USP47 (Ubiquitin carboxyl-terminal hydrolase 47) in Homo sapiens (entries 1 to 239 of 717)

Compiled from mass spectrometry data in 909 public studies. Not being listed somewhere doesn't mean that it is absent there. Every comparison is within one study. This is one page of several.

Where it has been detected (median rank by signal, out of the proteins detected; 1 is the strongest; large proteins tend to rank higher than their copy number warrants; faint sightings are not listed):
• pluripotent stem cells	no. 90 of 5600 (1 study)
• mammary xenograft tumor (Homo sapiens with Mus musculus)	no. 370 of 8100 (1 study)
• RC-K8 cells	no. 520 of 7800 (1 study)
• iPSC-derived neuronal cells	no. 530 of 7600 (1 study)
• head and neck squamous cell carcinoma tumor	no. 610 of 9200 (1 study)
• NCI-H1568 cells	no. 550 of 7200 (1 study)
• MRC-5 cells (Homo sapiens with Simian adenovirus Y25 with Severe acute respiratory syndrome coronavirus 2)	no. 510 of 5900 (1 study)
• fibroblasts (Homo sapiens with Murine respirovirus)	no. 610 of 7300 (1 study)
• ovarian clear cell carcinoma cells	no. 580 of 6100 (1 study)
• fibroblasts (Homo sapiens with human cytomegalovirus)	no. 640 of 6600 (1 study)
• HFFF2 cells (Homo sapiens with Human betaherpesvirus 5)	no. 660 of 6800 (1 study)
• KBM-7 cells	no. 700 of 7500 (1 study)
• iPSC-derived neural cells	no. 750 of 8300 (1 study)
• femoral artery	no. 530 of 3600 (1 study)
• OCI-Ly1 cells	no. 800 of 7900 (1 study)
• iPSC-derived retinal pigment epithelium	no. 790 of 7600 (1 study)
• HFFF-TERT fibroblasts (Homo sapiens with human cytomegalovirus)	no. 690 of 5800 (1 study)
• CA1 region of hippocampus	no. 700 of 5300 (1 study)
• NT2-D1 cells	no. 680 of 4800 (1 study)
• NCI-H929 cells	no. 910 of 8500 (1 study)
• lung microvascular endothelial cells	no. 680 of 4600 (1 study)
• A549-hACE2 cells (Homo sapiens with Severe acute respiratory syndrome coronavirus 2)	no. 820 of 6700 (1 study)
• mesangial cells	no. 840 of 6800 (1 study)
• peripheral blood mononuclear cells	no. 800 of 6100 (4 studies, 480 to 2000)
• SNU-423 cells	no. 830 of 6600 (1 study)
• A549-hACE2 cells	no. 840 of 6700 (1 study)
• TEX cells	no. 860 of 6800 (1 study)
• HFFF2 cells	no. 880 of 6700 (1 study)
• HCCLM3 cells	no. 830 of 5800 (1 study)
• placenta barrier model	no. 920 of 7000 (1 study)
• HFFF-TERT fibroblasts	no. 920 of 6900 (2 studies, 850 to 980)
• HFFF-TERT fibroblasts (Homo sapiens with Vaccinia virus)	no. 940 of 6900 (2 studies, 870 to 1000)
• midbrain organoids	no. 750 of 4400 (2 studies, 570 to 930)
• NALM-6 cells	no. 1000 of 8100 (1 study)
• HFFF-TERT fibroblasts (Homo sapiens with Human betaherpesvirus 5)	no. 970 of 7000 (2 studies, 920 to 1000)
• kidney tubular epithelial cells	no. 1100 of 9200 (1 study)
• CD4+CCR6+ T cells	no. 850 of 5000 (1 study)
• HCT-15 cells	no. 910 of 5400 (1 study)
• urothelial cells (Homo sapiens with BK polyomavirus)	no. 1100 of 7500 (1 study)
• LM2 cells	no. 1100 of 7400 (1 study)
• renal proximal tubular epithelial cells (Homo sapiens with BK polyomavirus)	no. 1100 of 7500 (1 study)
• foreskin fibroblasts	no. 1100 of 7200 (1 study)
• renal proximal tubular epithelial cells	no. 1100 of 7500 (1 study)
• low-grade serous ovarian cancer cells	no. 750 of 3400 (1 study)
• osteoblasts	no. 1100 of 7100 (1 study)
• urothelial cells	no. 1100 of 7500 (1 study)
• THP-1 macrophages (Homo sapiens with Vaccinia virus)	no. 1100 of 7200 (1 study)
• 1BR3-hTERT cells	no. 1100 of 7400 (1 study)
• giant cell tumor of bone cells	no. 1100 of 7000 (1 study)
• testis	no. 1000 of 5700 (1 study)
• lentoid bodies	no. 1300 of 8700 (1 study)
• A549 cells (Homo sapiens with Simian adenovirus Y25 with Severe acute respiratory syndrome coronavirus 2)	no. 1100 of 6400 (1 study)
• pleura	no. 1000 of 5500 (1 study)
• 1321N1 cells	no. 1500 of 11000 (1 study)
• cultured breast cell line	no. 1200 of 6900 (1 study)
• fibroblasts	no. 1200 of 7300 (3 studies, 630 to 4600)
• platelets	no. 870 of 3500 (5 studies, 420 to 1000)
• RERF-LC-KJ cells	no. 840 of 3300 (1 study)
• OECM-1 cells	no. 1200 of 6700 (1 study)
• blood platelets	no. 760 of 2600 (4 studies, 410 to 1300)
• iPSC-derived astrocytes (Homo sapiens with JC polyomavirus)	no. 1300 of 7600 (1 study)
• MEL202 R625G-DEG cells	no. 1400 of 7900 (1 study)
• TT cells	no. 1400 of 8100 (1 study)
• hTERT RPE-1 cells	no. 1300 of 7100 (3 studies, 1100 to 2000)
• 2-cell embryo	no. 1200 of 6100 (1 study)
• T-ALL cells	no. 1400 of 7500 (1 study)
• SCC13 cells	no. 1100 of 4400 (1 study)
• embryoid bodies	no. 1400 of 7200 (1 study)
• germinal vesicle oocytes	no. 1200 of 6000 (1 study)
• MDA-MB-231-LM2 cells	no. 1200 of 5600 (1 study)
• SNU-C5 cells (Homo sapiens with Escherichia coli)	no. 1500 of 9100 (1 study)
• NCI-H292 cells	no. 1200 of 6000 (1 study)
• JJN-3 cells	no. 1500 of 8400 (1 study)
• prefrontal cortex	no. 1500 of 8500 (1 study)
• memory T cells	no. 1300 of 5500 (1 study)
• SNU-C5 cells	no. 1500 of 8000 (1 study)
• LS180 cells	no. 1800 of 11000 (1 study)
• naive T cells	no. 1300 of 5400 (1 study)
• Hep3B2.1-7 cells	no. 1400 of 6600 (1 study)
• iPSC-derived cortical neurons	no. 1300 of 5500 (2 studies, 450 to 2100)
• CD34+ hematopoietic stem/progenitor cells	no. 1400 of 7000 (1 study)
• stem cell-derived cardiomyocyte aggregates	no. 1100 of 4000 (1 study)
• NCI-H660 cells	no. 1700 of 9500 (1 study)
• LM3 cells	no. 1300 of 5300 (1 study)
• SK-MEL-28 cells	no. 1800 of 11000 (1 study)
• SW480 and SW620 cells	no. 1100 of 3700 (1 study)
• K029A cells	no. 1500 of 6600 (1 study)
• Panc 10.05 cells	no. 1300 of 5500 (1 study)
• MOLT-4 cells	no. 1300 of 5600 (2 studies, 1300 to 1400)
• kidney tubulointerstitium	no. 1500 of 6800 (1 study)
• soleus muscle	no. 1200 of 4700 (2 studies, 1100 to 1300)
• IGROV1 cells	no. 1300 of 5200 (1 study)
• GSC456 glioblastoma stem cells	no. 1500 of 7000 (1 study)
• pancreatic neuroendocrine neoplasm	no. 1600 of 7000 (1 study)
• osteosarcoma cells	no. 1600 of 7100 (1 study)
• pancreatic duct-like organoids	no. 1300 of 5200 (2 studies, 1200 to 1500)
• red blood cells	no. 520 of 760 (1 study)
• intestinal epithelial cell monolayers	no. 1400 of 5500 (1 study)
• BJ-5ta cells	no. 1500 of 6400 (1 study)
• iPSC-derived cardioids	no. 1300 of 4600 (1 study)
• iPSC-derived midbrain progenitor cells	no. 1600 of 6700 (1 study)
• BT-474 cells	no. 1500 of 5800 (4 studies, 610 to 2300)
• cortical organoids	no. 1400 of 4900 (4 studies, 420 to 1700)
• HT-1080 cells	no. 1800 of 8200 (3 studies, 1700 to 2000)
• reticulocytes	no. 680 of 1200 (1 study)
• NCI-H1975 cells	no. 1800 of 7900 (1 study)
• LN-229 cells	no. 650 of 1100 (1 study)
• white matter	no. 1700 of 6900 (1 study)
• 451Lu cells	no. 1300 of 4000 (1 study)
• MRC-5 cells	no. 1400 of 4700 (2 studies, 500 to 2300)
• induced neurons	no. 1700 of 6700 (4 studies, 590 to 2300)
• Ewing sarcoma cells	no. 1700 of 7300 (1 study)
• BT-20 cells	no. 1600 of 6000 (2 studies, 580 to 2600)
• frontal lobe	no. 1100 of 3000 (1 study)
• thymus	no. 1100 of 3100 (1 study)
• dental pulp stem cells	no. 1400 of 4400 (1 study)
• RT-112 cells	no. 1100 of 2600 (1 study)
• differentiated neural progenitor cells	no. 1600 of 5900 (1 study)
• chronic lymphocytic leukemia cells	no. 1200 of 3400 (2 studies, 1100 to 1300)
• TIG-3 cells	no. 1700 of 6700 (1 study)
• retinal pigment epithelium	no. 1800 of 7100 (1 study)
• medulloblastoma	no. 1800 of 7700 (2 studies, 1700 to 2000)
• COR-L24 cells	no. 1900 of 8500 (1 study)
• bone marrow mesenchymal stem cells	no. 1600 of 5500 (2 studies, 920 to 2200)
• LNCaP AI cells	no. 1800 of 6700 (1 study)
• SEM cells	no. 2000 of 8100 (1 study)
• HaCaT cells (Homo sapiens with Human alphaherpesvirus 1)	no. 1700 of 5800 (1 study)
• colorectal cancer organoids	no. 1700 of 6300 (2 studies, 940 to 2500)
• RKO cells	no. 1600 of 5600 (8 studies, middle half 1100 to 2100)
• BLM cells	no. 1900 of 7700 (1 study)
• cancer cell lines	no. 1800 of 6900 (2 studies, 1800 to 1900)
• U1 cells (Homo sapiens with Human immunodeficiency virus 1)	no. 1800 of 6400 (1 study)
• U-87 MG cells	no. 1900 of 7400 (3 studies, 1200 to 2100)
• medulloblastoma tumor	no. 2000 of 8300 (1 study)
• THP-1 macrophages	no. 1600 of 4900 (5 studies, 710 to 3400)
• intrahepatic cholangiocarcinoma cell lines	no. 1100 of 2700 (1 study)
• heart left ventricle	no. 1800 of 6800 (2 studies, 1200 to 2400)
• CD4+ T cells	no. 1600 of 5300 (2 studies, 1300 to 1900)
• pluripotent stem cell-derived neurons	no. 1400 of 4100 (1 study)
• liver spheroids	no. 1700 of 5900 (1 study)
• tear fluid	no. 1200 of 3100 (3 studies, 1100 to 2000)
• neural stem cells	no. 2100 of 8400 (2 studies, 1600 to 2500)
• BT40 cells	no. 1500 of 4600 (1 study)
• GAMG cells	no. 1900 of 7000 (2 studies, 1800 to 1900)
• NIH:OVCAR-3 cells	no. 1600 of 4900 (1 study)
• lymphoblastoid cells	no. 1400 of 3600 (2 studies, 1100 to 1600)
• sperm	no. 1500 of 4500 (6 studies, 490 to 3400)
• lung endothelial cells	no. 2100 of 8500 (1 study)
• cerebral organoids	no. 1800 of 6100 (7 studies, 1200 to 3500)
• JeKo-1 cells	no. 1700 of 5500 (1 study)
• LS1034 cells	no. 2000 of 7900 (1 study)
• aortic smooth muscle cells	no. 1700 of 5300 (1 study)
• A-498 cells	no. 1700 of 5300 (2 studies, 1200 to 2200)
• brain endothelial cells	no. 2100 of 8500 (1 study)
• SW1990 cells	no. 1900 of 7000 (1 study)
• D283 Med cells	no. 2300 of 9600 (1 study)
• NB1 cells	no. 2100 of 8300 (2 studies, 1100 to 3100)
• neural progenitor cells	no. 2000 of 7300 (3 studies, 1900 to 3000)
• Hs 578T cells	no. 1800 of 5600 (2 studies, 800 to 2700)
• U2OS cells	no. 1800 of 5900 (16 studies, middle half 1300 to 2600)
• myoblasts	no. 1400 of 3400 (1 study)
• right atrium	no. 1700 of 5200 (2 studies, 1600 to 1800)
• kidney endothelial cells	no. 2200 of 8500 (1 study)
• left atrium	no. 1700 of 5300 (1 study)
• cancer-associated fibroblasts	no. 1900 of 6700 (2 studies, 1500 to 2400)
• AML cells	no. 1800 of 5800 (4 studies, 560 to 2700)
• Jurkat cells	no. 1800 of 5900 (18 studies, middle half 1400 to 2200)
• MDA-MB-231 cells	no. 1800 of 5600 (25 studies, middle half 1300 to 2600)
• OKF6/TERT1 cells	no. 1500 of 4100 (1 study)
• glioblastoma cells	no. 2000 of 6800 (4 studies, 760 to 2800)
• ES-2 cells	no. 1700 of 4800 (1 study)
• AsPC-1 cells	no. 1800 of 5300 (2 studies, 1500 to 2000)
• exocrine pancreas parenchyma	no. 1900 of 5900 (1 study)
• myoblasts (Homo sapiens with Zika virus)	no. 1400 of 3300 (1 study)
• aortic endothelial cells	no. 2300 of 8600 (1 study)
• hippocampus	no. 1700 of 4700 (2 studies, 550 to 2800)
• HEK293A cells	no. 1600 of 4400 (1 study)
• trophoblast stem cells	no. 1800 of 5200 (2 studies, 890 to 2600)
• MDA-MB-468 cells	no. 1900 of 6200 (4 studies, 1700 to 2600)
• UPMD2 cells	no. 1400 of 3200 (1 study)
• A549 cells (Homo sapiens with Influenza B virus)	no. 1800 of 5300 (1 study)
• telencephalic organoids	no. 1900 of 5900 (1 study)
• DLD-1 cells	no. 1700 of 4600 (7 studies, 690 to 3300)
• iPSC-derived microglia	no. 2000 of 6700 (2 studies, 820 to 3200)
• T24 cells	no. 2200 of 7700 (2 studies, 1300 to 3100)
• GP2d cells	no. 2000 of 6200 (1 study)
• epidermis of skin equivalent	no. 1500 of 3700 (1 study)
• liver endothelial cells	no. 2300 of 8400 (1 study)
• SK-OV-3 cells	no. 1700 of 4400 (4 studies, 1100 to 1800)
• neuroblastoma cells	no. 1300 of 2700 (2 studies, 120 to 2500)
• bone marrow reticulocytes	no. 1000 of 1700 (1 study)
• cardiac endothelial cells	no. 2300 of 8400 (1 study)
• Ewing sarcoma xenograft tumors (Homo sapiens with Mus musculus)	no. 1900 of 5600 (1 study)
• Huh7 cells (Homo sapiens with MERS coronavirus)	no. 2100 of 6900 (1 study)
• cholangiocytes	no. 2200 of 7500 (1 study)
• iPSC-derived myoblasts	no. 1900 of 5700 (1 study)
• HL-60 cells	no. 1900 of 5800 (2 studies, 1100 to 2800)
• KM12L4a cells	no. 1900 of 5600 (1 study)
• MCF7 and T47D cells	no. 2200 of 7400 (1 study)
• A549 cells (Homo sapiens with Severe acute respiratory syndrome coronavirus 2)	no. 2000 of 6000 (2 studies, 1500 to 2400)
• luminal progenitor cells	no. 1900 of 5800 (1 study)
• cartilage chondrocytes	no. 1400 of 3100 (1 study)
• A673 cells	no. 2000 of 5900 (2 studies, 1700 to 2300)
• H1299 cells	no. 2200 of 7300 (3 studies, 2200 to 2800)
• mammary epithelial and breast cancer cell lines	no. 1700 of 4300 (1 study)
• K562 cells	no. 2000 of 6100 (21 studies, middle half 1400 to 2500)
• blood outgrowth endothelial cells	no. 2400 of 8300 (1 study)
• pancreatic tumor	no. 2400 of 8200 (2 studies, 2100 to 2600)
• lung tumor	no. 2100 of 6600 (3 studies, 1500 to 3400)
• iPSC-derived dopaminergic neurons	no. 2500 of 8800 (1 study)
• HAP1 cells	no. 2200 of 7100 (10 studies, middle half 1700 to 2800)
• tumor	no. 2100 of 6200 (1 study)
• skin mast cells	no. 1400 of 2900 (1 study)
• OV81.2 cells	no. 2200 of 7200 (1 study)
• iPSC-derived endothelial cells	no. 2200 of 6700 (1 study)
• mesenchymal stem cells	no. 2200 of 6900 (2 studies, 1800 to 2600)
• SUM159PT cells	no. 2100 of 6000 (4 studies, 1400 to 2600)
• SK-N-BE(2) cells (Homo sapiens with Human alphaherpesvirus 3)	no. 2000 of 5600 (1 study)
• JHOC-5 cells	no. 2200 of 6900 (2 studies, 1600 to 2800)
• SK-MEL-147 cells	no. 2400 of 8000 (1 study)
• T2 cells	no. 1800 of 4700 (1 study)
• SW1463 cells	no. 2500 of 8600 (1 study)
• pancreatic stellate cells	no. 1700 of 4200 (1 study)
• Ramos cells	no. 2200 of 6600 (3 studies, 1900 to 2800)
• LNCaP cells	no. 2100 of 6300 (5 studies, 1300 to 3900)
• keratinocytes	no. 1700 of 4000 (4 studies, 830 to 2600)
• BT-549 cells	no. 2300 of 7000 (3 studies, 1100 to 3200)
• A2780 cells	no. 2300 of 7300 (3 studies, 1800 to 3200)
• HK-2 cells (Homo sapiens with Severe acute respiratory syndrome coronavirus 2)	no. 1800 of 4300 (1 study)
• anterior lens capsule	no. 2000 of 5500 (1 study)
• synovial membrane	no. 2300 of 7000 (1 study)
• KGN cells	no. 1700 of 4100 (3 studies, 1300 to 2500)
• CD3+ T cells	no. 1500 of 3100 (1 study)
• pericytes (Homo sapiens with Severe acute respiratory syndrome coronavirus 2)	no. 2200 of 6500 (1 study)
• HaCaT cells	no. 2300 of 7100 (4 studies, 1700 to 2900)
• MFM223 and MDA-MB-231 cells	no. 2300 of 6900 (1 study)
• esophagus	no. 2100 of 5900 (2 studies, 1400 to 2900)
• SKOV3-IP1 cells	no. 2200 of 6300 (1 study)
• OCI-AML2 cells	no. 2100 of 6100 (1 study)